# TG 16:0_16:0_18:3

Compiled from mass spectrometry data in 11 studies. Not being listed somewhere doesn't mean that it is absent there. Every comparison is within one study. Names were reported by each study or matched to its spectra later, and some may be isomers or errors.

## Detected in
  blood plasma (Mus musculus)  2 studies
  right ventricle (Ovis aries)  2 studies
  aerial parts (Arabidopsis thaliana)  1 study
  skeletal muscle (Danio rerio)  1 study
  bone (Homo sapiens)  1 study
  blood plasma (Homo sapiens)  1 study
  lung (Mus musculus)  1 study
  lung (Mus musculus with Mycobacterium tuberculosis)  1 study
  aerial parts (Oryza sativa)  1 study
  aerial parts (Solanum melongena)  1 study

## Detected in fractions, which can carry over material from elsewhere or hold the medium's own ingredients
  blood plasma, lipoprotein fractions (Mus musculus)  1 study

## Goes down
  whole-body Gclc knockout vs wild type, both tamoxifen-treated — serum of adult mice — 14x (n=4)
  12 weeks after Mycobacterium tuberculosis infection vs uninfected — lung of adult female BALB/c mice — 2.1x (n=5)